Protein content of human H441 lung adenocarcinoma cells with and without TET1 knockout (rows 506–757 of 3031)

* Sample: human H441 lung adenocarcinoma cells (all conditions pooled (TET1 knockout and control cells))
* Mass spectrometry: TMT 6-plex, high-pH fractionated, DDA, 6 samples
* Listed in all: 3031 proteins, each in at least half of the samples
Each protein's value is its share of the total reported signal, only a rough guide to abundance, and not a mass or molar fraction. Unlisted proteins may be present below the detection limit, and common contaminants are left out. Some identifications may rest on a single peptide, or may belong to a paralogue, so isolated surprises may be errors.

| rank | gene | name | share (ppm) |
| --- | --- | --- | --- |
| 506 | PABPN1 | Polyadenylate-binding protein 2 | 310 |
| 507 | EWSR1 | RNA-binding protein EWS | 310 |
| 508 | HMGCL | Hydroxymethylglutaryl-CoA lyase, mitochondrial | 310 |
| 509 | TMED2 | Transmembrane emp24 domain-containing protein 2 | 310 |
| 510 | RBM14 | RNA-binding protein 14 | 310 |
| 511 | STT3B | Dolichyl-diphosphooligosaccharide--protein glycosyltransferase subunit STT3B | 310 |
| 512 | ITGA3 | Integrin alpha-3 | 310 |
| 513 | RPL27 | Large ribosomal subunit protein eL27 | 310 |
| 514 | TMEM33 | Transmembrane protein 33 | 300 |
| 515 | HM13 | Signal peptide peptidase | 300 |
| 516 | SLC25A24 | Mitochondrial adenyl nucleotide antiporter SLC25A24 | 300 |
| 517 | TAGLN2 | Transgelin-2 | 300 |
| 518 | RTRAF | RNA transcription, translation and transport factor protein | 300 |
| 519 | SCP2 | Sterol carrier protein 2 | 300 |
| 520 | PCYOX1 | Prenylcysteine oxidase 1 | 300 |
| 521 | RPL32 | Large ribosomal subunit protein eL32 | 300 |
| 522 | EIF5A | Eukaryotic translation initiation factor 5A-1 | 300 |
| 523 | ARL8B | ADP-ribosylation factor-like protein 8B | 300 |
| 524 | H1-2 | Histone H1.2 | 300 |
| 525 | ALDH3A2 | Aldehyde dehydrogenase family 3 member A2 | 300 |
| 526 | EMD | Emerin | 300 |
| 527 | RNPS1 | RNA-binding protein with serine-rich domain 1 | 300 |
| 528 | DSG2 | Desmoglein-2 | 290 |
| 529 | LAMP1 | Lysosome-associated membrane glycoprotein 1 | 290 |
| 530 | TM7SF2 | Delta(14)-sterol reductase TM7SF2 | 290 |
| 531 | MYL12B | Myosin regulatory light chain 12B | 290 |
| 532 | ESYT1 | Extended synaptotagmin-1 | 290 |
| 533 | H1-5 | Histone H1.5 | 290 |
| 534 | TOMM5 | Mitochondrial import receptor subunit TOM5 homolog | 290 |
| 535 | SF3B6 | Splicing factor 3B subunit 6 | 290 |
| 536 | DNAJB1 | DnaJ homolog subfamily B member 1 | 290 |
| 537 | ATP5PF | ATP synthase peripheral stalk subunit F6, mitochondrial | 290 |
| 538 | LASP1 | LIM and SH3 domain protein 1 | 290 |
| 539 | POLR2A | DNA-directed RNA polymerase II subunit RPB1 | 290 |
| 540 | SLC25A10 | Mitochondrial dicarboxylate carrier | 280 |
| 541 | PCBP2 | Poly(rC)-binding protein 2 | 280 |
| 542 | U2AF1 | Splicing factor U2AF 35 kDa subunit | 280 |
| 543 | SFXN1 | Sideroflexin-1 | 280 |
| 544 | GRPEL1 | GrpE protein homolog 1, mitochondrial | 280 |
| 545 | CCT3 | T-complex protein 1 subunit gamma | 280 |
| 546 | RAB14 | Ras-related protein Rab-14 | 270 |
| 547 | DDX1 | ATP-dependent RNA helicase DDX1 | 270 |
| 548 | PPIF | Peptidyl-prolyl cis-trans isomerase F, mitochondrial | 270 |
| 549 | ICAM1 | Intercellular adhesion molecule 1 | 270 |
| 550 | RPL10A | Large ribosomal subunit protein uL1 | 270 |
| 551 | ETFA | Electron transfer flavoprotein subunit alpha, mitochondrial | 270 |
| 552 | CCT8 | T-complex protein 1 subunit theta | 260 |
| 553 | PUF60 | Poly(U)-binding-splicing factor PUF60 | 260 |
| 554 | DNAJA1 | DnaJ homolog subfamily A member 1 | 260 |
| 555 | CTSD | Cathepsin D | 260 |
| 556 | PA2G4 | Proliferation-associated protein 2G4 | 260 |
| 557 | ZMPSTE24 | CAAX prenyl protease 1 homolog | 260 |
| 558 | TBCA | Tubulin-specific chaperone A | 260 |
| 559 | MRRF | Ribosome-recycling factor, mitochondrial | 260 |
| 560 | ALYREF | THO complex subunit 4 | 260 |
| 561 | VAMP8 | Vesicle-associated membrane protein 8 | 260 |
| 562 | RAB6A | Ras-related protein Rab-6A | 260 |
| 563 | RPS15A | Small ribosomal subunit protein uS8 | 260 |
| 564 | HIBCH | 3-hydroxyisobutyryl-CoA hydrolase, mitochondrial | 260 |
| 565 | PSMC1 | 26S proteasome regulatory subunit 4 | 260 |
| 566 | LAMTOR1 | Ragulator complex protein LAMTOR1 | 260 |
| 567 | EPRS1 | Bifunctional glutamate/proline--tRNA ligase | 260 |
| 568 | PLP2 | Proteolipid protein 2 | 250 |
| 569 | TXNDC5 | Thioredoxin domain-containing protein 5 | 250 |
| 570 | PPP2R1A | Serine/threonine-protein phosphatase 2A 65 kDa regulatory subunit A alpha isoform | 250 |
| 571 | CAT | Catalase | 250 |
| 572 | PSME1 | Proteasome activator complex subunit 1 | 250 |
| 573 | DDX3X | ATP-dependent RNA helicase DDX3X | 250 |
| 574 | MAP4 | Microtubule-associated protein 4 | 250 |
| 575 | CAPZB | F-actin-capping protein subunit beta | 250 |
| 576 | SEC11A | Signal peptidase complex catalytic subunit SEC11A | 250 |
| 577 | DECR1 | 2,4-dienoyl-CoA reductase [(3E)-enoyl-CoA-producing], mitochondrial | 250 |
| 578 | RBM4 | RNA-binding protein 4 | 250 |
| 579 | PES1 | Pescadillo homolog | 250 |
| 580 | HDLBP | Vigilin | 250 |
| 581 | RCN1 | Reticulocalbin-1 | 250 |
| 582 | DDX46 | Probable ATP-dependent RNA helicase DDX46 | 250 |
| 583 | TIMM44 | Mitochondrial import inner membrane translocase subunit TIM44 | 250 |
| 584 | GNAI2 | Guanine nucleotide-binding protein G(i) subunit alpha-2 | 250 |
| 585 | IGF2BP2 | Insulin-like growth factor 2 mRNA-binding protein 2 | 240 |
| 586 | ACADM | Medium-chain specific acyl-CoA dehydrogenase, mitochondrial | 240 |
| 587 | IQGAP1 | Ras GTPase-activating-like protein IQGAP1 | 240 |
| 588 | HSD17B11 | Estradiol 17-beta-dehydrogenase 11 | 240 |
| 589 | CCT7 | T-complex protein 1 subunit eta | 240 |
| 590 | IDH1 | Isocitrate dehydrogenase [NADP] cytoplasmic | 240 |
| 591 | DYNLL2 | Dynein light chain 2, cytoplasmic | 240 |
| 592 | RPL17 | Large ribosomal subunit protein uL22 | 240 |
| 593 | PDAP1 | 28 kDa heat- and acid-stable phosphoprotein | 240 |
| 594 | CAST | Calpastatin | 240 |
| 595 | ARHGDIB | Rho GDP-dissociation inhibitor 2 | 240 |
| 596 | TMED4 | Transmembrane emp24 domain-containing protein 4 | 240 |
| 597 | ZC3H11A | Zinc finger CCCH domain-containing protein 11A | 240 |
| 598 | ALDH5A1 | Succinate-semialdehyde dehydrogenase, mitochondrial | 240 |
| 599 | PCK2 | Phosphoenolpyruvate carboxykinase [GTP], mitochondrial | 240 |
| 600 | CPD | Carboxypeptidase D | 240 |
| 601 | RAD23B | UV excision repair protein RAD23 homolog B | 230 |
| 602 | MGST3 | Glutathione S-transferase 3, mitochondrial | 230 |
| 603 | GOLM1 | Golgi membrane protein 1 | 230 |
| 604 | ERP44 | Endoplasmic reticulum resident protein 44 | 230 |
| 605 | LACTB2 | Endoribonuclease LACTB2 | 230 |
| 606 | PSMD11 | 26S proteasome non-ATPase regulatory subunit 11 | 230 |
| 607 | COPG1 | Coatomer subunit gamma-1 | 230 |
| 608 | WDR1 | WD repeat-containing protein 1 | 230 |
| 609 | RAB11FIP1 | Rab11 family-interacting protein 1 | 230 |
| 610 | MOGS | Mannosyl-oligosaccharide glucosidase | 230 |
| 611 | NOL10 | Nucleolar protein 10 | 230 |
| 612 | RPL18 | Large ribosomal subunit protein eL18 | 230 |
| 613 | CDC5L | Cell division cycle 5-like protein | 230 |
| 614 | RPL34 | Large ribosomal subunit protein eL34 | 230 |
| 615 | GNB2 | Guanine nucleotide-binding protein G(I)/G(S)/G(T) subunit beta-2 | 230 |
| 616 | RPS23 | Small ribosomal subunit protein uS12 | 230 |
| 617 | SRP9 | Signal recognition particle 9 kDa protein | 220 |
| 618 | CISD2 | CDGSH iron-sulfur domain-containing protein 2 | 220 |
| 619 | SEC22B | Vesicle-trafficking protein SEC22b | 220 |
| 620 | SLC35B2 | Adenosine 3'-phospho 5'-phosphosulfate transporter 1 | 220 |
| 621 | MTDH | Protein LYRIC | 220 |
| 622 | FAM162A | Protein FAM162A | 220 |
| 623 | NUCKS1 | Nuclear ubiquitous casein and cyclin-dependent kinase substrate 1 | 220 |
| 624 | COX7B | Cytochrome c oxidase subunit 7B, mitochondrial | 220 |
| 625 | SF3A2 | Splicing factor 3A subunit 2 | 220 |
| 626 | GORASP2 | Golgi reassembly-stacking protein 2 | 220 |
| 627 | CNBP | CCHC-type zinc finger nucleic acid binding protein | 220 |
| 628 | CCT2 | T-complex protein 1 subunit beta | 220 |
| 629 | PSMA5 | Proteasome subunit alpha type-5 | 220 |
| 630 | DHX15 | ATP-dependent RNA helicase DHX15 | 220 |
| 631 | HEATR1 | HEAT repeat-containing protein 1 | 220 |
| 632 | CCDC47 | PAT complex subunit CCDC47 | 220 |
| 633 | FASN | Fatty acid synthase | 220 |
| 634 | ACO2 | Aconitate hydratase, mitochondrial | 220 |
| 635 | POR | NADPH--cytochrome P450 reductase | 220 |
| 636 | DNAJC8 | DnaJ homolog subfamily C member 8 | 210 |
| 637 | SRRT | Serrate RNA effector molecule homolog | 210 |
| 638 | EBNA1BP2 | Probable rRNA-processing protein EBP2 | 210 |
| 639 | YARS1 | Tyrosine--tRNA ligase, cytoplasmic | 210 |
| 640 | HDGF | Hepatoma-derived growth factor | 210 |
| 641 | STX12 | Syntaxin-12 | 210 |
| 642 | TUBB3 | Tubulin beta-3 chain | 210 |
| 643 | TACSTD2 | Tumor-associated calcium signal transducer 2 | 210 |
| 644 | MUC21 | Mucin-21 | 210 |
| 645 | COLGALT1 | Procollagen galactosyltransferase 1 | 210 |
| 646 | ESRP1 | Epithelial splicing regulatory protein 1 | 210 |
| 647 | MYO1C | Unconventional myosin-Ic | 210 |
| 648 | MTREX | Exosome RNA helicase MTR4 | 210 |
| 649 | HPCAL1 | Hippocalcin-like protein 1 | 210 |
| 650 | WDR82 | WD repeat-containing protein 82 | 210 |
| 651 | MGST1 | Microsomal glutathione S-transferase 1 | 210 |
| 652 | SLC1A5 | Neutral amino acid transporter B(0) | 210 |
| 653 | STX4 | Syntaxin-4 | 210 |
| 654 | XRCC1 | DNA repair protein XRCC1 | 210 |
| 655 | NUP93 | Nuclear pore complex protein Nup93 | 210 |
| 656 | PSMB2 | Proteasome subunit beta type-2 | 210 |
| 657 | S100A2 | Protein S100-A2 | 210 |
| 658 | ITPR3 | Inositol 1,4,5-trisphosphate-gated calcium channel ITPR3 | 210 |
| 659 | SUGT1 | Protein SGT1 homolog | 210 |
| 660 | AK3 | GTP:AMP phosphotransferase AK3, mitochondrial | 210 |
| 661 | ALDH7A1 | Alpha-aminoadipic semialdehyde dehydrogenase | 210 |
| 662 | NUCB2 | Nucleobindin-2 | 210 |
| 663 | RPL24 | Large ribosomal subunit protein eL24 | 210 |
| 664 | CAPRIN1 | Caprin-1 | 210 |
| 665 | FIS1 | Mitochondrial fission 1 protein | 210 |
| 666 | SCAMP1 | Secretory carrier-associated membrane protein 1 | 200 |
| 667 | RAB25 | Ras-related protein Rab-25 | 200 |
| 668 | RPS17 | Small ribosomal subunit protein eS17 | 200 |
| 669 | HMGB3 | High mobility group protein B3 | 200 |
| 670 | LIN7C | Protein lin-7 homolog C | 200 |
| 671 | TPD52 | Tumor protein D52 | 200 |
| 672 | MTHFD1 | C-1-tetrahydrofolate synthase, cytoplasmic | 200 |
| 673 | MYO6 | Unconventional myosin-VI | 200 |
| 674 | U2SURP | U2 snRNP-associated SURP motif-containing protein | 200 |
| 675 | RPS5 | Small ribosomal subunit protein uS7 | 200 |
| 676 | ALDH2 | Aldehyde dehydrogenase, mitochondrial | 200 |
| 677 | IKBIP | Inhibitor of nuclear factor kappa-B kinase-interacting protein | 200 |
| 678 | ACADVL | Very long-chain specific acyl-CoA dehydrogenase, mitochondrial | 200 |
| 679 | RBM3 | RNA-binding protein 3 | 200 |
| 680 | CD46 | Membrane cofactor protein | 200 |
| 681 | IARS2 | Isoleucine--tRNA ligase, mitochondrial | 200 |
| 682 | RPS6 | Small ribosomal subunit protein eS6 | 200 |
| 683 | YWHAG | 14-3-3 protein gamma | 200 |
| 684 | SNRNP70 | U1 small nuclear ribonucleoprotein 70 kDa | 200 |
| 685 | AK4 | Adenylate kinase 4, mitochondrial | 200 |
| 686 | AP1G1 | AP-1 complex subunit gamma-1 | 200 |
| 687 | RSF1 | Remodeling and spacing factor 1 | 200 |
| 688 | MCM7 | DNA replication licensing factor MCM7 | 200 |
| 689 | VCL | Vinculin | 200 |
| 690 | FXR1 | RNA-binding protein FXR1 | 200 |
| 691 | GOLGA2 | Golgin subfamily A member 2 | 200 |
| 692 | CSTB | Cystatin-B | 200 |
| 693 | TXNRD1 | Thioredoxin reductase 1, cytoplasmic | 200 |
| 694 | EPHX1 | Epoxide hydrolase 1 | 200 |
| 695 | DDX18 | ATP-dependent RNA helicase DDX18 | 190 |
| 696 | FLNB | Filamin-B | 190 |
| 697 | GFPT1 | Glutamine--fructose-6-phosphate aminotransferase [isomerizing] 1 | 190 |
| 698 | SRP14 | Signal recognition particle 14 kDa protein | 190 |
| 699 | PPA2 | Inorganic pyrophosphatase 2, mitochondrial | 190 |
| 700 | EIF2S1 | Eukaryotic translation initiation factor 2 subunit 1 | 190 |
| 701 | RANBP1 | Ran-specific GTPase-activating protein | 190 |
| 702 | YWHAQ | 14-3-3 protein theta | 190 |
| 703 | NHP2 | H/ACA ribonucleoprotein complex subunit 2 | 190 |
| 704 | PRMT1 | Protein arginine N-methyltransferase 1 | 190 |
| 705 | SRSF9 | Serine/arginine-rich splicing factor 9 | 190 |
| 706 | PSMC3 | 26S proteasome regulatory subunit 6A | 190 |
| 707 | HNRNPA0 | Heterogeneous nuclear ribonucleoprotein A0 | 190 |
| 708 | LAMP2 | Lysosome-associated membrane glycoprotein 2 | 190 |
| 709 | BAG2 | BAG family molecular chaperone regulator 2 | 190 |
| 710 | TP53BP1 | TP53-binding protein 1 | 190 |
| 711 | GPRC5A | Retinoic acid-induced protein 3 | 190 |
| 712 | TMOD2 | Tropomodulin-2 | 190 |
| 713 | PSMA2 | Proteasome subunit alpha type-2 | 190 |
| 714 | NUP58 | Nucleoporin p58/p45 | 190 |
| 715 | RPL10 | Large ribosomal subunit protein uL16 | 190 |
| 716 | MRPL9 | Large ribosomal subunit protein bL9m | 190 |
| 717 | MTA2 | Metastasis-associated protein MTA2 | 190 |
| 718 | CORO1C | Coronin-1C | 190 |
| 719 | CREB1 | Cyclic AMP-responsive element-binding protein 1 | 190 |
| 720 | RAB27A | Ras-related protein Rab-27A | 190 |
| 721 | PHF5A | PHD finger-like domain-containing protein 5A | 190 |
| 722 | ST13 | Hsc70-interacting protein | 190 |
| 723 | RUVBL2 | RuvB-like 2 | 190 |
| 724 | GALNT3 | Polypeptide N-acetylgalactosaminyltransferase 3 | 190 |
| 725 | RAB27B | Ras-related protein Rab-27B | 190 |
| 726 | BNIP1 | Vesicle transport protein SEC20 | 180 |
| 727 | ARF3 | ADP-ribosylation factor 3 | 180 |
| 728 | KARS1 | Lysine--tRNA ligase | 180 |
| 729 | PLD3 | 5'-3' exonuclease PLD3 | 180 |
| 730 | ALDOC | Fructose-bisphosphate aldolase C | 180 |
| 731 | SNRPA1 | U2 small nuclear ribonucleoprotein A' | 180 |
| 732 | PSMB1 | Proteasome subunit beta type-1 | 180 |
| 733 | SCFD1 | Sec1 family domain-containing protein 1 | 180 |
| 734 | RCL1 | RNA 3'-terminal phosphate cyclase-like protein | 180 |
| 735 | TOP2A | DNA topoisomerase 2-alpha | 180 |
| 736 | TARDBP | TAR DNA-binding protein 43 | 180 |
| 737 | ERLIN1 | Erlin-1 | 180 |
| 738 | DDX21 | Nucleolar RNA helicase 2 | 180 |
| 739 | DARS1 | Aspartate--tRNA ligase, cytoplasmic | 180 |
| 740 | RALB | Ras-related protein Ral-B | 180 |
| 741 | CEACAM5 | Cell adhesion molecule CEACAM5 | 180 |
| 742 | PTGES3 | Prostaglandin E synthase 3 | 180 |
| 743 | RUVBL1 | RuvB-like 1 | 180 |
| 744 | ACSL4 | Long-chain-fatty-acid--CoA ligase 4 | 180 |
| 745 | PLS3 | Plastin-3 | 180 |
| 746 | RPS21 | Small ribosomal subunit protein eS21 | 180 |
| 747 | SGPL1 | Sphingosine-1-phosphate lyase 1 | 180 |
| 748 | HCFC1 | Host cell factor 1 | 180 |
| 749 | STIM1 | Stromal interaction molecule 1 | 180 |
| 750 | SAE1 | SUMO-activating enzyme subunit 1 | 180 |
| 751 | PPP1CA | Serine/threonine-protein phosphatase PP1-alpha catalytic subunit | 180 |
| 752 | S100A13 | Protein S100-A13 | 170 |
| 753 | ATP5MJ | ATP synthase F(0) complex subunit j, mitochondrial | 170 |
| 754 | PSMD1 | 26S proteasome non-ATPase regulatory subunit 1 | 170 |
| 755 | LONP1 | Lon protease homolog, mitochondrial | 170 |
| 756 | MAN2C1 | Alpha-mannosidase 2C1 | 170 |
| 757 | GSTP1 | Glutathione S-transferase P | 170 |